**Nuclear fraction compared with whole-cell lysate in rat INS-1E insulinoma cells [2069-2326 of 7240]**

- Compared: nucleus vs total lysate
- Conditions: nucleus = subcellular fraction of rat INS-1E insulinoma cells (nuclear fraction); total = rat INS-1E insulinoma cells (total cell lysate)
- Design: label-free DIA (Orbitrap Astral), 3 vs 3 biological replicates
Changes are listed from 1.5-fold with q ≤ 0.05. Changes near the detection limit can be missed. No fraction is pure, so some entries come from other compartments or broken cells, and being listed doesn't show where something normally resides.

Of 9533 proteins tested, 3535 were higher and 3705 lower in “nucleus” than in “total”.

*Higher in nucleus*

| Gene name | Protein id | Factor | Replicates agreeing | q |
| --- | --- | --- | --- | --- |
| Drosha | E9PTR3 | 6.2x | 3/3 | 1e-06 |
| Mafg | Q76MX4 | 6.2x | 3/3 | 6e-07 |
| Rab11fip3 | A0A8I6GLH8 | 6.2x | 3/3 | 7e-06 |
| Rnpc3 | Q4G055 | 6.2x | 3/3 | 3e-07 |
| Golga7 | Q6AYQ1 | 6.2x | 3/3 | 3e-07 |
| Zfp26 | A0A0G2K2I4 | 6.2x | 3/3 | 4e-07 |
| Zfp318 | F1M0H0 | 6.2x | 3/3 | 2e-07 |
| Sav1 | A4V8B4 | 6.2x | 3/3 | 0.0001 |
| Mal2 | A0ABK0LCG0 | 6.2x | 3/3 | 5e-06 |
| Slf1 | A0ABK0LDP5 | 6.2x | 3/3 | 8e-07 |
| Luc7l3 | A0A8I6AUY1 | 6.2x | 3/3 | 2e-07 |
| Wdr36 | A0ABK0KZI6 | 6.2x | 3/3 | 4e-07 |
| Tspyl1 | A0ABK0LKX8 | 6.2x | 3/3 | 5e-06 |
| Mark4 | D4A6T9 | 6.2x | 3/3 | 3e-07 |
| Hycc2 | A0ABK0LQQ4 | 6.2x | 3/3 | 5e-07 |
| Rbbp8 | A0A8I5ZSG9 | 6.2x | 3/3 | 2e-05 |
| Afdn | F1LT10 | 6.1x | 3/3 | 1e-07 |
| Smarca4 | G3V790 | 6.1x | 3/3 | 3e-06 |
| Syne3 | D3ZD24 | 6.1x | 3/3 | 5e-07 |
| ENSRNOG00000065597 | A0A8I6A933 | 6.1x | 3/3 | 1e-06 |
| Rcc1 | B1H227 | 6.1x | 3/3 | 4e-07 |
| Dimt1 | A0A8I6G2S6 | 6.1x | 3/3 | 1e-07 |
| Prdm15 | A0A8I5ZYR1 | 6.1x | 3/3 | 4e-07 |
| Vstm2b | A0ABK0LXK8 | 6.1x | 3/3 | 3e-06 |
| Spin4 | A0ABK0LFI7 | 6.1x | 3/3 | 0.0003 |
| Mta2 | F7F888 | 6.1x | 3/3 | 1e-06 |
| Zswim3 | A0ABK0LZ54 | 6.1x | 3/3 | 4e-07 |
| Snx16 | P57769 | 6.1x | 3/3 | 1e-06 |
| Cdc40 | B2RYC1 | 6.1x | 3/3 | 2e-07 |
| Rhot2 | Q7TSA0 | 6.1x | 3/3 | 4e-07 |
| Zfp599 | A0A0G2JWU0 | 6.1x | 3/3 | 5e-05 |
| Trim8 | A0ABK0M4P2 | 6.1x | 3/3 | 2e-05 |
| Gpatch3 | D4A385 | 6.1x | 3/3 | 0.0002 |
| Zfp777 | F1LV17 | 6.1x | 3/3 | 5e-07 |
| Mt-nd4 | P05508 | 6.1x | 3/3 | 2e-07 |
| Ikzf2 | A0ABK0LIN9 | 6.1x | 3/3 | 7e-06 |
| Ctnna2 | A0ABK0LEF9 | 6x | 3/3 | 1e-07 |
| Trim46 | A0A0G2JXN2 | 6x | 3/3 | 2e-07 |
| Smarcd1 | D3ZBS9 | 6x | 3/3 | 7e-07 |
| Afap1 | A0A8I6ALM6 | 6x | 3/3 | 4e-07 |
| Zfp748 | M0RD67 | 6x | 3/3 | 9e-06 |
| Snrpd3 | A0ABK0LKH4 | 6x | 3/3 | 0.0003 |
| Cep131 | D4AEL8 | 6x | 3/3 | 2e-07 |
| Ints8 | A0A0G2K0V1 | 6x | 3/3 | 1e-06 |
| Mta1 | A0A8I5XZU2 | 6x | 3/3 | 7e-07 |
| Lrrcc1 | E9PTY0 | 6x | 3/3 | 1e-06 |
| Esco2 | A0A096MJS9 | 6x | 3/3 | 7e-07 |
| Cnnm2 | Q5U2P1 | 6x | 3/3 | 2e-07 |
| Wtap | A0A8I5XW36 | 6x | 3/3 | 4e-07 |
| Dlgap3 | G3V7T8 | 6x | 3/3 | 7e-07 |
| Patz1 | A0A0G2K420 | 6x | 3/3 | 3e-07 |
| Chd9 | A0A096MIZ4 | 6x | 3/3 | 3e-06 |
| Kank2 | D3ZD05 | 6x | 3/3 | 3e-07 |
| Rbbp6 | G3V953 | 6x | 3/3 | 1e-06 |
| Haspin | M0RBT0 | 6x | 3/3 | 5e-07 |
| Ank3 | A0ABK0LBH1 | 6x | 3/3 | 4e-07 |
| Gpank1 | A0ABK0L473 | 6x | 3/3 | 3e-06 |
| Cox4i1 | P10888 | 6x | 3/3 | 4e-07 |
| Bmi1 | A0ABZ3NNP3 | 6x | 3/3 | 4e-07 |
| Kat7 | A0A8I6AGI2 | 6x | 3/3 | 2e-07 |
| Mga | A0A8I6AGZ4 | 5.9x | 3/3 | 2e-07 |
| Nmnat1 | A0A8I5ZK56 | 5.9x | 3/3 | 2e-06 |
| Srsf3 | A0A8I6A2P1 | 5.9x | 3/3 | 3e-06 |
| Cenpn | Q5U2W4 | 5.9x | 3/3 | 2e-06 |
| Srsf11 | A0A0G2QC38 | 5.9x | 3/3 | 1e-05 |
| Fam133b | Q505I5 | 5.9x | 3/3 | 6e-05 |
| Myo5a | A0A0G2K9S4 | 5.9x | 3/3 | 2e-07 |
| Ttc7a | A0A0G2JX01 | 5.9x | 3/3 | 3e-06 |
| Wdr27 | A0A8L2QBP9 | 5.9x | 3/3 | 2e-05 |
| Fgl2 | G3V7P2 | 5.9x | 3/3 | 1e-06 |
| Zfp623 | D3ZBN5 | 5.9x | 3/3 | 1e-05 |
| Ctnnd2 | F1M787 | 5.9x | 3/3 | 1e-07 |
| Gata3 | A6JLV3 | 5.9x | 3/3 | 1e-05 |
| Sarm1 | D3ZUM2 | 5.9x | 3/3 | 3e-07 |
| Smarcc2 | D4A510 | 5.9x | 3/3 | 5e-07 |
| Uqcrq | Q7TQ16 | 5.9x | 3/3 | 3e-06 |
| Plpp2 | Q8K593 | 5.9x | 3/3 | 8e-06 |
| Usp39 | B2GV41 | 5.9x | 3/3 | 8e-07 |
| Usp43 | D3ZED6 | 5.9x | 3/3 | 3e-07 |
| Znf22 | Q9ERU2 | 5.9x | 3/3 | 3e-07 |
| Dpf2 | G3V8U3 | 5.9x | 3/3 | 5e-07 |
| Myo1b | Q05096 | 5.9x | 3/3 | 4e-07 |
| Eme1 | D3ZCS5 | 5.9x | 3/3 | 7e-06 |
| Cdh6 | F1LQP8 | 5.8x | 3/3 | 3e-05 |
| Scml4 | A0A8I6AHS8 | 5.8x | 3/3 | 2e-05 |
| Zfp955a | M0R713 | 5.8x | 3/3 | 2e-05 |
| Dnttip2 | D3ZHM7 | 5.8x | 3/3 | 1e-05 |
| Rplp1 | P19944 | 5.8x | 3/3 | 6e-06 |
| Jade1 | A0A8I6AB02 | 5.8x | 3/3 | 4e-07 |
| Dsg2 | F1LYX9 | 5.8x | 3/3 | 3e-07 |
| Srsf9 | Q5PPI1 | 5.8x | 3/3 | 2e-07 |
| Pdzd11 | A0ABK0L5R4 | 5.8x | 3/3 | 6e-06 |
| Ints6l | M0RC48 | 5.8x | 3/3 | 3e-07 |
| A1cf | Q923K9 | 5.8x | 3/3 | 3e-07 |
| P3h1 | Q9R1J8 | 5.8x | 3/3 | 3e-07 |
| Rangap1 | A0A0G2K5R3 | 5.8x | 3/3 | 2e-07 |
| Chaf1b | Q4V8B4 | 5.8x | 3/3 | 7e-07 |
| ENSRNOG00000066096 | A0A8I6ABV6 | 5.8x | 3/3 | 0.002 |
| Slx9 | Q5XII4 | 5.8x | 3/3 | 1e-06 |
| Trim13 | Q5M7V1 | 5.8x | 3/3 | 1e-06 |
| Sap18 | G3V7F6 | 5.8x | 3/3 | 1e-06 |
| Smarca1 | A0A8I5YCJ3 | 5.8x | 3/3 | 2e-07 |
| Ints5 | D3ZTW1 | 5.8x | 3/3 | 2e-07 |
| LOC134482856 | A0ABK0L8K6 | 5.8x | 3/3 | 1e-06 |
| Fut4 | Q62994 | 5.8x | 3/3 | 0.0002 |
| Runx1t1 | A0A0G2K0G0 | 5.8x | 3/3 | 0.0004 |
| Thy1 | P01830 | 5.8x | 3/3 | 2e-07 |
| Ndufs4 | Q5XIF3 | 5.8x | 3/3 | 1e-06 |
| Rpgrip1l | A0ABK0L5P7 | 5.8x | 3/3 | 3e-06 |
| Nop10 | D3ZMP6 | 5.8x | 3/3 | 7e-07 |
| Svip | P0C0A9 | 5.8x | 3/3 | 3e-05 |
| Zmynd11 | A0A8I6A4T1 | 5.7x | 3/3 | 3e-06 |
| Utp4 | Q5I0C9 | 5.7x | 3/3 | 2e-06 |
| Cdca7l | Q4G059 | 5.7x | 3/3 | 8e-07 |
| Ndufb3 | A0A8I5Y9A4 | 5.7x | 3/3 | 7e-07 |
| AABR07021573.2 | A0A8I5Y704 | 5.7x | 3/3 | 1e-05 |
| Pwp2 | D3ZV54 | 5.7x | 3/3 | 3e-07 |
| Ndufb6 | A0A8I6GCX1 | 5.7x | 3/3 | 2e-07 |
| Ccdc127 | Q6PEB9 | 5.7x | 3/3 | 4e-07 |
| Nthl1 | D4A4E8 | 5.7x | 3/3 | 6e-06 |
| N4bp2l1 | A0A0G2K1B7 | 5.7x | 3/3 | 1e-05 |
| Cipc | A0A8I6B4P9 | 5.7x | 3/3 | 3e-05 |
| Kcnb2 | F1LVV2 | 5.7x | 3/3 | 6e-07 |
| Zfp282 | D4A4V7 | 5.7x | 3/3 | 3e-06 |
| Ints10 | A0ABK0LN25 | 5.7x | 3/3 | 4e-07 |
| Zbtb24 | Q3B725 | 5.7x | 3/3 | 4e-05 |
| Smarca5 | A0A8I5ZQQ5 | 5.7x | 3/3 | 7e-07 |
| Zfp266 | F1MAL0 | 5.7x | 3/3 | 8e-06 |
| Syf2 | Q4QRB2 | 5.7x | 3/3 | 1e-06 |

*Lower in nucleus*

| Symbol | Accession | Factor | Replicates agreeing | q |
| --- | --- | --- | --- | --- |
| Ripor1 | A0ABK0LNN6 | 6.6x | 2/2 | 0.0002 |
| Psmc4 | Q63570 | 6.6x | 3/3 | 2e-07 |
| Psmb10 | Q4KM35 | 6.5x | 3/3 | 1e-05 |
| Syk | Q64725 | 6.5x | 3/3 | 0.0003 |
| Gsdme | F1MAG0 | 6.5x | 3/3 | 7e-06 |
| Uchl3 | Q91Y78 | 6.5x | 3/3 | 0.002 |
| Pdpk1 | O55173 | 6.5x | 3/3 | 7e-07 |
| Gbf1 | F1M8X9 | 6.5x | 3/3 | 1e-07 |
| Brat1 | D3ZSM9 | 6.5x | 3/3 | 3e-07 |
| Phactr1 | A0A8I5XW51 | 6.5x | 3/3 | 6e-07 |
| Nudcd3 | A0A8I6A4I4 | 6.5x | 3/3 | 8e-06 |
| Zfand2b | Q4KLG9 | 6.5x | 3/3 | 2e-05 |
| Fam135a | A0A8I5ZQV8 | 6.4x | 3/3 | 6e-06 |
| Cdc37l1 | A0A8I5ZXN0 | 6.4x | 3/3 | 6e-05 |
| Coro7 | O35828 | 6.4x | 3/3 | 4e-07 |
| Nutf2 | P61972 | 6.4x | 3/3 | 7e-06 |
| Dtx3 | A0ABK0LDP4 | 6.4x | 3/3 | 5e-05 |
| Rad23b | Q4KMA2 | 6.4x | 3/3 | 0.0002 |
| Pi4kb | O08561 | 6.4x | 3/3 | 7e-07 |
| Mitd1 | Q5I0J5 | 6.4x | 3/3 | 2e-05 |
| Ubr4 | A0A0G2JU89 | 6.4x | 3/3 | 4e-07 |
| Acap2 | A0ABK0L432 | 6.4x | 3/3 | 5e-05 |
| Faf1 | A0A8I6A189 | 6.4x | 3/3 | 6e-07 |
| Eef1a2 | P62632 | 6.4x | 3/3 | 3e-06 |
| Uevld | A0A8I6ALM7 | 6.4x | 2/2 | 8e-06 |
| Elp4 | F1M086 | 6.4x | 3/3 | 7e-05 |
| Gpx4 | P36970 | 6.4x | 3/3 | 7e-07 |
| Dtymk | A0ABK0L3Q7 | 6.3x | 3/3 | 7e-07 |
| Eif2b4 | Q63186 | 6.3x | 3/3 | 3e-06 |
| Ppp6c | Q64620 | 6.3x | 3/3 | 4e-07 |
| Dcun1d1 | A0A8I5Y621 | 6.3x | 3/3 | 5e-07 |
| Tmem263 | A0A8I6AQR3 | 6.3x | 3/3 | 0.002 |
| Inpp5f | D3ZKG7 | 6.3x | 3/3 | 2e-06 |
| Ipo13 | Q496Z3 | 6.3x | 3/3 | 1e-05 |
| Pdcl3 | Q4KLJ8 | 6.3x | 3/3 | 0.001 |
| Ric8b | A0A0G2JV09 | 6.3x | 3/3 | 4e-07 |
| Lhpp | Q5I0D5 | 6.3x | 3/3 | 0.01 |
| Paox | A0A8I6AEP5 | 6.3x | 3/3 | 3e-06 |
| Atg3 | Q6AZ50 | 6.3x | 3/3 | 0.0002 |
| Chek2 | A6J285 | 6.3x | 3/3 | 2e-06 |
| Gopc | A0A8J8YNI6 | 6.3x | 3/3 | 4e-07 |
| Pold1 | G3V8M1 | 6.3x | 3/3 | 6e-07 |
| Smim7 | A0A8I6GBB1 | 6.2x | 3/3 | 3e-05 |
| Vps28 | B5DEN9 | 6.2x | 3/3 | 1e-06 |
| Psmc6 | G3V6W6 | 6.2x | 3/3 | 3e-07 |
| Lrrc40 | A0A8I6GL58 | 6.2x | 3/3 | 2e-07 |
| Inpp1 | A6INV6 | 6.2x | 2/2 | 0.002 |
| Evl | O08719 | 6.2x | 3/3 | 0.003 |
| Cpne2 | A0A0G2K0K1 | 6.2x | 3/3 | 2e-07 |
| Pou2f1 | A0A0G2K3N5 | 6.2x | 3/3 | 6e-06 |
| Tbc1d22a | A0A8I5ZPV1 | 6.2x | 3/3 | 5e-07 |
| Pgm5 | A0A8I6AHF8 | 6.1x | 3/3 | 3e-07 |
| Eif4a1 | A0A8I5Y8H4 | 6.1x | 3/3 | 3e-07 |
| Psmc3 | Q63569 | 6.1x | 3/3 | 8e-07 |
| Arrb1 | P29066 | 6.1x | 3/3 | 7e-06 |
| Arhgap18 | F1LXP8 | 6.1x | 3/3 | 6e-07 |
| Wdr37 | A0A8I6AE33 | 6.1x | 3/3 | 8e-07 |
| Xpo6 | A0ABK0LNQ4 | 6.1x | 3/3 | 5e-07 |
| Rpap1 | Q3T1I9 | 6.1x | 2/2 | 5e-06 |
| Ltbp1 | A0ABK0LQQ3 | 6.1x | 3/3 | 3e-05 |
| Septin8 | A0A0G2K7G7 | 6.1x | 3/3 | 2e-06 |
| Tnfaip8l1 | A0A8I5ZY03 | 6.1x | 3/3 | 5e-05 |
| Etnk1 | A0ABK0LLY9 | 6x | 2/2 | 9e-06 |
| Clvs1 | A6JFQ6 | 6x | 3/3 | 2e-07 |
| Naa16 | M0RC73 | 6x | 3/3 | 1e-06 |
| Sult2b1 | Q29YR5 | 6x | 3/3 | 0.01 |
| Ttc39c | A0A0G2JXC8 | 6x | 2/2 | 2e-05 |
| Otud7b | A0ABK0LLW9 | 6x | 3/3 | 0.0003 |
| Birc6 | A0A0G2JZ53 | 6x | 3/3 | 3e-07 |
| Apip | D3ZUI1 | 6x | 2/2 | 0.002 |
| Aagab | Q9R0Z7 | 6x | 3/3 | 9e-05 |
| Septin3 | A0A8I6AME4 | 6x | 3/3 | 3e-05 |
| Mapk13 | G3V618 | 6x | 2/2 | 0.0003 |
| Camkk2 | O88831 | 6x | 2/2 | 0.005 |
| Rhoc | A0ABZ3NNM4 | 6x | 3/3 | 3e-07 |
| Psmd8 | F1LMQ3 | 6x | 3/3 | 4e-07 |
| Palld | A0A8I6A9U3 | 6x | 3/3 | 1e-05 |
| Dnm1 | A0A8I6ALW7 | 6x | 3/3 | 1e-06 |
| Nif3l1 | Q4V7D6 | 6x | 2/2 | 0.0003 |
| Elp6 | B2RYG8 | 6x | 3/3 | 9e-06 |
| Lrrc42 | Q4KM95 | 5.9x | 2/2 | 0.0004 |
| Lrba | A0A0G2JYR4 | 5.9x | 3/3 | 3e-06 |
| Odad4 | A0A0G2KAE9 | 5.9x | 3/3 | 4e-06 |
| Hsf1 | A0A8I5Y5J6 | 5.9x | 3/3 | 2e-05 |
| Glcci1 | A0A0G2JU60 | 5.9x | 3/3 | 3e-05 |
| Naa20 | B2RZ44 | 5.9x | 3/3 | 1e-05 |
| Thumpd3 | A0A8I6A2Z6 | 5.9x | 3/3 | 5e-06 |
| Raph1 | A0A8I6A272 | 5.9x | 3/3 | 4e-05 |
| Fnbp1 | Q8R511 | 5.9x | 3/3 | 6e-07 |
| Dnajc5 | P60905 | 5.9x | 3/3 | 2e-06 |
| Hps1 | A0A8I6AEI1 | 5.9x | 2/2 | 9e-06 |
| Atg12 | Q2TBJ5 | 5.9x | 2/2 | 2e-05 |
| Mtap | A0A0G2K583 | 5.9x | 3/3 | 1e-06 |
| Nap1l4 | Q5U2Z3 | 5.9x | 3/3 | 2e-05 |
| Cisd2 | A0ABK0LB68 | 5.9x | 3/3 | 6e-06 |
| Bag6 | Q6MG49 | 5.9x | 3/3 | 2e-06 |
| Tcp11l1 | A0A0G2K6F1 | 5.9x | 3/3 | 7e-05 |
| Aldh7a1 | Q64057 | 5.9x | 3/3 | 5e-07 |
| Tbc1d17 | A0ABZ3NNL6 | 5.9x | 3/3 | 2e-06 |
| Lysmd1 | Q5HZA4 | 5.8x | 3/3 | 4e-05 |
| Crybg3 | M0RDY6 | 5.8x | 3/3 | 2e-06 |
| Poll | Q5RKI3 | 5.8x | 3/3 | 8e-07 |
| P33monox | Q5U2R6 | 5.8x | 3/3 | 2e-05 |
| Nsun6 | B1WC69 | 5.8x | 3/3 | 2e-05 |
| Cpped1 | Q66H71 | 5.8x | 2/2 | 0.001 |
| Mnd1 | F1LWN6 | 5.8x | 3/3 | 5e-05 |
| Reep5 | B2RZ37 | 5.8x | 3/3 | 5e-07 |
| Stat2 | Q5XI26 | 5.8x | 3/3 | 8e-07 |
| Pxn | A0A8I6AJT3 | 5.8x | 3/3 | 6e-05 |
| Sos1 | D4A3T0 | 5.8x | 3/3 | 7e-06 |
| Hdac5 | A0A8I6G4R8 | 5.8x | 3/3 | 1e-06 |
| Psmd6 | A0ABK0M4M7 | 5.8x | 3/3 | 4e-07 |
| Thnsl2 | Q5M7T9 | 5.8x | 2/2 | 3e-05 |
| Hypk | A0ABK0LRE4 | 5.8x | 3/3 | 0.003 |
| Avl9 | A0A8I5ZNY0 | 5.8x | 3/3 | 3e-05 |
| Pank4 | G3V7T3 | 5.8x | 2/2 | 0.0009 |
| Pctp | P53809 | 5.8x | 2/2 | 0.0009 |
| Akap12 | Q5QD51 | 5.7x | 3/3 | 6e-07 |
| Vps53 | A0A8I6B4Q5 | 5.7x | 3/3 | 4e-07 |
| Mef2d | O89038 | 5.7x | 3/3 | 1e-06 |
| Trappc12 | D3ZE49 | 5.7x | 3/3 | 1e-06 |
| Reep6 | Q5XI60 | 5.7x | 3/3 | 1e-06 |
| Fchsd1 | D4AD36 | 5.7x | 2/2 | 0.003 |
| Rab28 | P51158 | 5.7x | 3/3 | 7e-06 |
| Zfyve16 | D4ADF6 | 5.7x | 3/3 | 6e-05 |
| A0ABK0LCT6 | A0ABK0LCT6 | 5.7x | 3/3 | 0.002 |
| Tbc1d14 | Q5CD77 | 5.7x | 2/2 | 1e-05 |
| Septin6 | A0A0U1RRT8 | 5.7x | 3/3 | 2e-05 |
| Oscp1 | Q4QQS3 | 5.7x | 2/2 | 9e-06 |